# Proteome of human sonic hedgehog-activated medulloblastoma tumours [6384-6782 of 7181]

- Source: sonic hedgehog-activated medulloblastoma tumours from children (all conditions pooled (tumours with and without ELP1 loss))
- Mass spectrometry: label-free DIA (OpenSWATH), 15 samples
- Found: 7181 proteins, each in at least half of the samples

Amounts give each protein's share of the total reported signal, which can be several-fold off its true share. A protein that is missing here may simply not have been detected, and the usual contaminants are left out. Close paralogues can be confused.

gene	description	amount (ppm)
MAN1A2	Mannosyl-oligosaccharide 1,2-alpha-mannosidase IB	1.3
AFAP1L2	Actin filament-associated protein 1-like 2	1.3
PDCD2	Programmed cell death protein 2	1.3
BIRC2	Baculoviral IAP repeat-containing protein 2	1.3
BAIAP2L1	BAR/IMD domain-containing adapter protein 2-like 1	1.3
E2F4	Transcription factor E2F4	1.3
DEPDC5	GATOR1 complex protein DEPDC5	1.3
NRXN3	Neurexin-3	1.3
KLHL42	Kelch-like protein 42	1.3
CCNT1	Cyclin-T1	1.3
NAF1	H/ACA ribonucleoprotein complex non-core subunit NAF1	1.3
FOXL2	Forkhead box protein L2	1.3
STXBP2	Syntaxin-binding protein 2	1.3
FLRT3	Leucine-rich repeat transmembrane protein FLRT3	1.3
AMOTL1	Angiomotin-like protein 1	1.3
SLC20A2	Sodium-dependent phosphate transporter 2	1.3
ARHGEF40	Rho guanine nucleotide exchange factor 40	1.3
NUF2	Kinetochore protein Nuf2	1.3
NFATC1	Nuclear factor of activated T-cells, cytoplasmic 1	1.3
CACUL1	CDK2-associated and cullin domain-containing protein 1	1.3
MED27	Mediator of RNA polymerase II transcription subunit 27	1.3
PFKFB3	6-phosphofructo-2-kinase/fructose-2,6-bisphosphatase 3	1.3
PTDSS1	Phosphatidylserine synthase 1	1.3
DTNBP1	Dysbindin	1.2
ARFRP1	ADP-ribosylation factor-related protein 1	1.2
SLC4A7	Sodium bicarbonate cotransporter 3	1.2
KRT18	Keratin, type I cytoskeletal 18	1.2
INPP5K	Inositol polyphosphate 5-phosphatase K	1.2
ELF2	ETS-related transcription factor Elf-2	1.2
VPS13D	Intermembrane lipid transfer protein VPS13D	1.2
TPST1	Protein-tyrosine sulfotransferase 1	1.2
SAMD8	Sphingomyelin synthase-related protein 1	1.2
DMWD	Dystrophia myotonica WD repeat-containing protein	1.2
EEIG2	EEIG family member 2	1.2
SAP30L	Histone deacetylase complex subunit SAP30L	1.2
PDZD8	PDZ domain-containing protein 8	1.2
ZNF143	Zinc finger protein 143	1.2
MKLN1	Muskelin	1.2
MRPS24	Small ribosomal subunit protein uS3m	1.2
CUL7	Cullin-7	1.2
WAS	Actin nucleation-promoting factor WAS	1.2
SEMA4C	Semaphorin-4C	1.2
CROT	Peroxisomal carnitine O-octanoyltransferase	1.2
PEAK1	Inactive tyrosine-protein kinase PEAK1	1.2
TMSB15B	Thymosin beta-15B	1.2
DUS1L	tRNA-dihydrouridine(16/17) synthase [NAD(P)(+)]-like	1.2
MTHFSD	Methenyltetrahydrofolate synthase domain-containing protein	1.2
FBXO17	F-box only protein 17	1.2
TRAPPC5	Trafficking protein particle complex subunit 5	1.2
BST2	Bone marrow stromal antigen 2	1.2
MED6	Mediator of RNA polymerase II transcription subunit 6	1.2
ANKRD13A	Ankyrin repeat domain-containing protein 13A	1.2
COPRS	Coordinator of PRMT5 and differentiation stimulator	1.2
ZBED1	E3 SUMO-protein ligase ZBED1	1.2
TDRD3	Tudor domain-containing protein 3	1.2
ZNF281	Zinc finger protein 281	1.2
MAP3K20	Mitogen-activated protein kinase kinase kinase 20	1.2
MPND	MPN domain-containing protein	1.2
IFIT2	Interferon-induced protein with tetratricopeptide repeats 2	1.2
PGS1	CDP-diacylglycerol--glycerol-3-phosphate 3-phosphatidyltransferase, mitochondrial	1.2
INPP5A	Inositol polyphosphate-5-phosphatase A	1.2
APOM	Apolipoprotein M	1.2
GPN3	GPN-loop GTPase 3	1.2
TMF1	TATA element modulatory factor	1.2
ACP6	Lysophosphatidic acid phosphatase type 6	1.2
PCSK1N	ProSAAS	1.2
PLBD1	Phospholipase B-like 1	1.2
PCDHGC3	Protocadherin gamma-C3	1.2
CNST	Consortin	1.2
MICU2	Calcium uptake protein 2, mitochondrial	1.2
ZDHHC17	Palmitoyltransferase ZDHHC17	1.2
SASH1	SAM and SH3 domain-containing protein 1	1.2
ITPR3	Inositol 1,4,5-trisphosphate-gated calcium channel ITPR3	1.1
DYSF	Dysferlin	1.1
NR3C1	Glucocorticoid receptor	1.1
SELENOT	Thioredoxin reductase-like selenoprotein T	1.1
ARSD	Arylsulfatase D	1.1
C19orf47	Uncharacterized protein C19orf47	1.1
BORCS7	BLOC-1-related complex subunit 7	1.1
FDX2	Ferredoxin-2, mitochondrial	1.1
CHUK	Inhibitor of nuclear factor kappa-B kinase subunit alpha	1.1
REPS2	RalBP1-associated Eps domain-containing protein 2	1.1
PTPN13	Tyrosine-protein phosphatase non-receptor type 13	1.1
CALCOCO1	Calcium-binding and coiled-coil domain-containing protein 1	1.1
TSPYL1	Testis-specific Y-encoded-like protein 1	1.1
IGFBP2	Insulin-like growth factor-binding protein 2	1.1
FAP	Prolyl endopeptidase FAP	1.1
GGA2	ADP-ribosylation factor-binding protein GGA2	1.1
PHF12	PHD finger protein 12	1.1
PKIA	cAMP-dependent protein kinase inhibitor alpha	1.1
INO80E	INO80 complex subunit E	1.1
PI4KB	Phosphatidylinositol 4-kinase beta	1.1
TMEM9	Proton-transporting V-type ATPase complex assembly regulator TMEM9	1.1
POU2F3	POU domain, class 2, transcription factor 3	1.1
KCTD1	BTB/POZ domain-containing protein KCTD1	1.1
TCEA2	Transcription elongation factor A protein 2	1.1
IL16	Pro-interleukin-16	1.1
CPEB3	Cytoplasmic polyadenylation element-binding protein 3	1.1
TRPA1	Transient receptor potential cation channel subfamily A member 1	1.1
CKS2	Cyclin-dependent kinases regulatory subunit 2	1.1
DUSP12	Dual specificity protein phosphatase 12	1.1
MAD2L1BP	MAD2L1-binding protein	1.1
POLR2K	DNA-directed RNA polymerases I, II, and III subunit RPABC4	1.1
AURKB	Aurora kinase B	1.1
PCLAF	PCNA-associated factor	1.1
CHEK1	Serine/threonine-protein kinase Chk1	1.1
CALB1	Calbindin	1.1
PHYKPL	5-phosphohydroxy-L-lysine phospho-lyase	1.1
UQCC4	Ubiquinol-cytochrome c reductase complex assembly factor 4	1.1
RAPGEF6	Rap guanine nucleotide exchange factor 6	1.1
LIN7A	Protein lin-7 homolog A	1.1
MTHFS	5-formyltetrahydrofolate cyclo-ligase	1.1
EFNB2	Ephrin-B2	1.1
SMG7	Nonsense-mediated mRNA decay factor SMG7	1.1
TMT1B	Thiol S-methyltransferase TMT1B	1.1
NYNRIN	Protein NYNRIN	1.1
SLC25A26	Mitochondrial S-adenosylmethionine carrier protein	1.1
IRAK1	Interleukin-1 receptor-associated kinase 1	1.1
AP1G2	AP-1 complex subunit gamma-like 2	1.1
CYLD	Ubiquitin carboxyl-terminal hydrolase CYLD	1.1
CES2	Cocaine esterase	1.1
APTX	Aprataxin	1.1
PARP10	Protein mono-ADP-ribosyltransferase PARP10	1.1
POU2F1	POU domain, class 2, transcription factor 1	1.1
TIMP1	Metalloproteinase inhibitor 1	1.1
PIAS4	E3 SUMO-protein ligase PIAS4	1.1
TRIM21	E3 ubiquitin-protein ligase TRIM21	1.1
TRAF4	TNF receptor-associated factor 4	1.1
TSC22D4	TSC22 domain family protein 4	1.1
OTX2	Homeobox protein OTX2	1.1
SMARCAL1	SWI/SNF-related matrix-associated actin-dependent regulator of chromatin subfamily A-like protein 1	1.1
ERAP2	Endoplasmic reticulum aminopeptidase 2	1.1
IFT81	Intraflagellar transport protein 81 homolog	1.1
CLIC6	Chloride intracellular channel protein 6	1.1
PXMP2	Peroxisomal membrane protein 2	1.1
IGLV1-51	Immunoglobulin lambda variable 1-51	1.1
CDK12	Cyclin-dependent kinase 12	1.1
ZBTB40	Zinc finger and BTB domain-containing protein 40	1.1
FBXO42	F-box only protein 42	1.1
DHRS13	Dehydrogenase/reductase SDR family member 13	1.1
TENT4B	Terminal nucleotidyltransferase 4B	1.1
FMNL1	Formin-like protein 1	1.1
DENND2A	DENN domain-containing protein 2A	1.1
PCGF6	Polycomb group RING finger protein 6	1.1
RAB11FIP5	Rab11 family-interacting protein 5	1.1
LTBP1	Latent-transforming growth factor beta-binding protein 1	1.1
SENP8	Sentrin-specific protease 8	1.1
KAT6B	Histone acetyltransferase KAT6B	1
ABHD17B	Alpha/beta hydrolase domain-containing protein 17B	1
TUT7	Terminal uridylyltransferase 7	1
SQLE	Squalene monooxygenase	1
GSTT2B	Glutathione S-transferase theta-2B	1
ANKH	Mineralization regulator ANKH	1
KLHL11	Kelch-like protein 11	1
USP38	Ubiquitin carboxyl-terminal hydrolase 38	1
RAPGEF1	Rap guanine nucleotide exchange factor 1	1
GLT8D1	Glycosyltransferase 8 domain-containing protein 1	1
HHIP	Hedgehog-interacting protein	1
CLK3	Dual specificity protein kinase CLK3	1
MID1IP1	Mid1-interacting protein 1	1
TRIM9	E3 ubiquitin-protein ligase TRIM9	1
ICMT	Protein-S-isoprenylcysteine O-methyltransferase	1
FAM193A	Protein FAM193A	1
SPICE1	Spindle and centriole-associated protein 1	1
FAAP100	Fanconi anemia core complex-associated protein 100	1
DYM	Dymeclin	1
ABCA3	Phospholipid-transporting ATPase ABCA3	1
TTC9	Tetratricopeptide repeat protein 9A	1
C7orf25	UPF0415 protein C7orf25	1
IFT70B	Intraflagellar transport protein 70B	1
HEXIM2	Protein HEXIM2	1
MRPL32	Large ribosomal subunit protein bL32m	1
PTEN	Phosphatidylinositol 3,4,5-trisphosphate 3-phosphatase and dual-specificity protein phosphatase PTEN	1
RPP25L	Ribonuclease P protein subunit p25-like protein	1
ERBB4	Receptor tyrosine-protein kinase erbB-4	1
TAX1BP1	Tax1-binding protein 1	1
FAM83H	Protein FAM83H	1
RXRA	Retinoic acid receptor RXR-alpha	0.99
ITGAX	Integrin alpha-X	0.99
RNF34	E3 ubiquitin-protein ligase RNF34	0.99
ZFAND1	AN1-type zinc finger protein 1	0.99
PITPNM2	Membrane-associated phosphatidylinositol transfer protein 2	0.99
CCND2	G1/S-specific cyclin-D2	0.98
CDK7	Cyclin-dependent kinase 7	0.98
TRAM1	Translocating chain-associated membrane protein 1	0.98
F10	Coagulation factor X	0.98
PHYHD1	Phytanoyl-CoA dioxygenase domain-containing protein 1	0.97
SP4	Transcription factor Sp4	0.97
ARAP3	Arf-GAP with Rho-GAP domain, ANK repeat and PH domain-containing protein 3	0.97
MRPL52	Large ribosomal subunit protein mL52	0.97
NTAN1	Protein N-terminal asparagine amidohydrolase	0.97
MIB1	E3 ubiquitin-protein ligase MIB1	0.97
PHKA2	Phosphorylase b kinase regulatory subunit alpha, liver isoform	0.97
CDK19	Cyclin-dependent kinase 19	0.97
DNAJC12	DnaJ homolog subfamily C member 12	0.97
BAP1	Ubiquitin carboxyl-terminal hydrolase BAP1	0.97
RNF168	E3 ubiquitin-protein ligase RNF168	0.97
TXNIP	Thioredoxin-interacting protein	0.96
PTPRE	Receptor-type tyrosine-protein phosphatase epsilon	0.96
POLR1E	DNA-directed RNA polymerase I subunit RPA49	0.96
DENND4A	C-myc promoter-binding protein	0.96
CPT1C	Palmitoyl thioesterase CPT1C	0.96
OAS2	2'-5'-oligoadenylate synthase 2	0.96
TUSC2	Tumor suppressor candidate 2	0.96
MRPL2	Large ribosomal subunit protein uL2m	0.96
UTY	Histone demethylase UTY	0.96
IFT20	Intraflagellar transport protein 20 homolog	0.96
ANO8	Anoctamin-8	0.96
INTS12	Integrator complex subunit 12	0.96
KLHDC2	Kelch domain-containing protein 2	0.96
TK2	Thymidine kinase 2, mitochondrial	0.95
SERPINA5	Plasma serine protease inhibitor	0.95
SLC7A6OS	Probable RNA polymerase II nuclear localization protein SLC7A6OS	0.95
BLTP3B	Bridge-like lipid transfer protein family member 3B	0.95
MYO1E	Unconventional myosin-Ie	0.95
ABI3	ABI gene family member 3	0.95
DDX55	ATP-dependent RNA helicase DDX55	0.94
SEC14L2	SEC14-like protein 2	0.94
SLAIN1	SLAIN motif-containing protein 1	0.94
MICALL1	MICAL-like protein 1	0.94
ZC3H8	Zinc finger CCCH domain-containing protein 8	0.94
TPRG1L	Tumor protein p63-regulated gene 1-like protein	0.94
CHD9	Chromodomain-helicase-DNA-binding protein 9	0.94
PRR14	Proline-rich protein 14	0.93
RFXANK	DNA-binding protein RFXANK	0.93
CAMK2N1	Calcium/calmodulin-dependent protein kinase II inhibitor 1	0.93
PHF1	PHD finger protein 1	0.93
HDAC5	Histone deacetylase 5	0.93
PITPNM1	Membrane-associated phosphatidylinositol transfer protein 1	0.93
TFB1M	Dimethyladenosine transferase 1, mitochondrial	0.93
IMPA2	Inositol monophosphatase 2	0.92
TACC2	Transforming acidic coiled-coil-containing protein 2	0.92
IQSEC2	IQ motif and SEC7 domain-containing protein 2	0.92
ZNF512B	Zinc finger protein 512B	0.92
IDS	Iduronate 2-sulfatase	0.92
ABCD1	ATP-binding cassette sub-family D member 1	0.92
CAMK1D	Calcium/calmodulin-dependent protein kinase type 1D	0.92
KDM4B	Lysine-specific demethylase 4B	0.92
ADAM22	Disintegrin and metalloproteinase domain-containing protein 22	0.92
KDM4A	Lysine-specific demethylase 4A	0.92
RTTN	Rotatin	0.92
RNF138	E3 ubiquitin-protein ligase RNF138	0.92
SH3GL3	Endophilin-A3	0.92
CCDC85C	Coiled-coil domain-containing protein 85C	0.91
RAD17	Cell cycle checkpoint protein RAD17	0.91
STARD3	StAR-related lipid transfer protein 3	0.91
POT1	Protection of telomeres protein 1	0.91
NMNAT3	Nicotinamide/nicotinic acid mononucleotide adenylyltransferase 3	0.91
FGL2	Fibroleukin	0.91
POLI	DNA polymerase iota	0.9
UNC5B	Netrin receptor UNC5B	0.9
BAZ2A	Bromodomain adjacent to zinc finger domain protein 2A	0.9
FEZ1	Fasciculation and elongation protein zeta-1	0.9
POLE2	DNA polymerase epsilon subunit 2	0.9
BSN	Protein bassoon	0.89
IFT172	Intraflagellar transport protein 172 homolog	0.89
VCAM1	Vascular cell adhesion protein 1	0.89
CCNB1	G2/mitotic-specific cyclin-B1	0.89
FAM124A	Protein FAM124A	0.89
LIMD1	LIM domain-containing protein 1	0.89
NFKBIB	NF-kappa-B inhibitor beta	0.89
TSC22D3	TSC22 domain family protein 3	0.89
DHRSX	Polyprenol dehydrogenase	0.89
PPDPF	Pancreatic progenitor cell differentiation and proliferation factor	0.88
EHBP1L1	EH domain-binding protein 1-like protein 1	0.88
DDX52	Probable ATP-dependent RNA helicase DDX52	0.88
RFK	Riboflavin kinase	0.88
CCDC82	Coiled-coil domain-containing protein 82	0.88
KIAA0930	Uncharacterized protein KIAA0930	0.88
USP32	Ubiquitin carboxyl-terminal hydrolase 32	0.88
NRXN2	Neurexin-2-beta	0.87
IGHV2-26	Immunoglobulin heavy variable 2-26	0.87
DDX31	ATP-dependent DNA helicase DDX31	0.87
USP30	Ubiquitin carboxyl-terminal hydrolase 30	0.87
LONP2	Lon protease homolog 2, peroxisomal	0.87
ZSWIM8	Zinc finger SWIM domain-containing protein 8	0.87
INPP4B	Inositol polyphosphate 4-phosphatase type II	0.87
ICOSLG	ICOS ligand	0.87
MEGF8	Multiple epidermal growth factor-like domains protein 8	0.87
ACSS1	Acetyl-coenzyme A synthetase 2-like, mitochondrial	0.86
ORC6	Origin recognition complex subunit 6	0.86
CLIP3	CAP-Gly domain-containing linker protein 3	0.86
TMEM175	Endosomal/lysosomal proton channel TMEM175	0.86
ANAPC2	Anaphase-promoting complex subunit 2	0.86
KMT5C	Histone-lysine N-methyltransferase KMT5C	0.86
NOMO1	BOS complex subunit NOMO1	0.86
METTL2A	tRNA N(3)-cytidine methyltransferase METTL2A	0.86
FAM171A1	Protein FAM171A1	0.86
PDPN	Podoplanin	0.85
CLEC11A	C-type lectin domain family 11 member A	0.85
SPATA20	Spermatogenesis-associated protein 20	0.85
SPINDOC	Spindlin interactor and repressor of chromatin-binding protein	0.85
HSPB8	Heat shock protein beta-8	0.85
SLC38A7	Sodium-coupled neutral amino acid transporter 7	0.85
ARHGAP42	Rho GTPase-activating protein 42	0.85
SPHK1	Sphingosine kinase 1	0.85
NSRP1	Nuclear speckle splicing regulatory protein 1	0.85
CNNM2	Metal transporter CNNM2	0.84
GRK3	G protein-coupled receptor kinase 3	0.84
FSTL4	Follistatin-related protein 4	0.84
PLA2G6	85/88 kDa calcium-independent phospholipase A2	0.84
OTULINL	Inactive ubiquitin thioesterase OTULINL	0.84
NRP2	Neuropilin-2	0.84
OBI1	ORC ubiquitin ligase 1	0.84
PGPEP1	Pyroglutamyl-peptidase 1	0.83
ERCC6	DNA excision repair protein ERCC-6	0.83
BLTP3A	Bridge-like lipid transfer protein family member 3A	0.83
KRR1	KRR1 small subunit processome component homolog	0.83
BHLHE22	Class E basic helix-loop-helix protein 22	0.83
AKAP11	A-kinase anchor protein 11	0.83
MLLT3	Protein AF-9	0.83
PLD2	Phospholipase D2	0.83
RASA3	Ras GTPase-activating protein 3	0.83
LAMA3	Laminin subunit alpha-3	0.82
ERN1	Serine/threonine-protein kinase/endoribonuclease IRE1	0.82
GNB5	Guanine nucleotide-binding protein subunit beta-5	0.82
OBSL1	Obscurin-like protein 1	0.82
NPR2	Atrial natriuretic peptide receptor 2	0.82
LIN9	Protein lin-9 homolog	0.82
AACS	Acetoacetyl-CoA synthetase	0.81
PHKG2	Phosphorylase b kinase gamma catalytic chain, liver/testis isoform	0.81
CKAP2	Cytoskeleton-associated protein 2	0.81
DNASE2	Deoxyribonuclease-2-alpha	0.81
PDCD2L	Programmed cell death protein 2-like	0.81
DHRS11	Dehydrogenase/reductase SDR family member 11	0.81
XPR1	Solute carrier family 53 member 1	0.81
SMPD1	Sphingomyelin phosphodiesterase	0.81
PXK	PX domain-containing protein kinase-like protein	0.81
ZNF516	Zinc finger protein 516	0.81
FRY	Protein furry homolog	0.81
SLC9A6	Sodium/hydrogen exchanger 6	0.8
UPRT	Uracil phosphoribosyltransferase homolog	0.8
AP4S1	AP-4 complex subunit sigma-1	0.8
LCAT	Phosphatidylcholine-sterol acyltransferase	0.8
CTSG	Cathepsin G	0.8
CWF19L2	CWF19-like protein 2	0.8
AMT	Aminomethyltransferase, mitochondrial	0.79
TGFB2	Transforming growth factor beta-2 proprotein	0.79
CDCA7L	Cell division cycle-associated 7-like protein	0.79
PGBD5	PiggyBac transposable element-derived protein 5	0.79
F2R	Proteinase-activated receptor 1	0.79
BBS9	Protein PTHB1	0.79
SERPINE2	Glia-derived nexin	0.78
SATB2	DNA-binding protein SATB2	0.78
ITPRID2	Protein ITPRID2	0.78
AMBRA1	Activating molecule in BECN1-regulated autophagy protein 1	0.78
TAF9	Transcription initiation factor TFIID subunit 9	0.78
FAR1	Fatty acyl-CoA reductase 1	0.78
MANEAL	Glycoprotein endo-alpha-1,2-mannosidase-like protein	0.78
MBNL1	Muscleblind-like protein 1	0.78
DYNC2I1	Cytoplasmic dynein 2 intermediate chain 1	0.78
TRIM32	E3 ubiquitin-protein ligase TRIM32	0.78
NFKBIE	NF-kappa-B inhibitor epsilon	0.77
CIC	Protein capicua homolog	0.77
GRIK2	Glutamate receptor ionotropic, kainate 2	0.77
TOMM40L	Mitochondrial import receptor subunit TOM40B	0.77
ENTPD2	Ectonucleoside triphosphate diphosphohydrolase 2	0.77
CHN2	Beta-chimaerin	0.77
PLK1	Serine/threonine-protein kinase PLK1	0.77
CUL9	Cullin-9	0.76
KIAA1143	Uncharacterized protein KIAA1143	0.76
SLC4A4	Electrogenic sodium bicarbonate cotransporter 1	0.76
COL16A1	Collagen alpha-1(XVI) chain	0.76
MBTD1	MBT domain-containing protein 1	0.76
LIMD2	LIM domain-containing protein 2	0.76
MAN1B1	Endoplasmic reticulum mannosyl-oligosaccharide 1,2-alpha-mannosidase	0.76
PEX26	Peroxisome assembly protein 26	0.75
ALG6	Dolichyl pyrophosphate Man9GlcNAc2 alpha-1,3-glucosyltransferase	0.75
LPIN2	Phosphatidate phosphatase LPIN2	0.75
CDK5RAP2	CDK5 regulatory subunit-associated protein 2	0.75
SNTB1	Beta-1-syntrophin	0.75
TFAP2C	Transcription factor AP-2 gamma	0.75
OPHN1	Oligophrenin-1	0.75
EDEM3	ER degradation-enhancing alpha-mannosidase-like protein 3	0.75
SVIP	Small VCP/p97-interacting protein	0.75
FBXO4	F-box only protein 4	0.75
ZNF771	Zinc finger protein 771	0.75
AKAP10	A-kinase anchor protein 10, mitochondrial	0.75
RTN4RL2	Reticulon-4 receptor-like 2	0.75
DECR2	Peroxisomal 2,4-dienoyl-CoA reductase [(3E)-enoyl-CoA-producing]	0.75
KYAT1	Kynurenine--oxoglutarate transaminase 1	0.75
RNF25	E3 ubiquitin-protein ligase RNF25	0.75
BTBD17	BTB/POZ domain-containing protein 17	0.75
BRMS1	Breast cancer metastasis-suppressor 1	0.75
PTCD1	Pentatricopeptide repeat-containing protein 1, mitochondrial	0.74
CDK16	Cyclin-dependent kinase 16	0.74
PIGX	GPI alpha-1,4-mannosyltransferase I, stabilizing subunit	0.74
LIN37	Protein lin-37 homolog	0.74
P4HA2	Prolyl 4-hydroxylase subunit alpha-2	0.74
PLAT	Tissue-type plasminogen activator	0.74
FNDC3B	Fibronectin type III domain-containing protein 3B	0.74
TMTC4	Protein O-mannosyl-transferase TMTC4	0.74
CRABP2	Cellular retinoic acid-binding protein 2	0.73
CDR2L	Cerebellar degeneration-related protein 2-like	0.73
PEX3	Peroxisomal biogenesis factor 3	0.73
FRMD5	FERM domain-containing protein 5	0.73
ARHGEF17	Rho guanine nucleotide exchange factor 17	0.73
GXYLT1	Glucoside xylosyltransferase 1	0.73
SOX4	Transcription factor SOX-4	0.73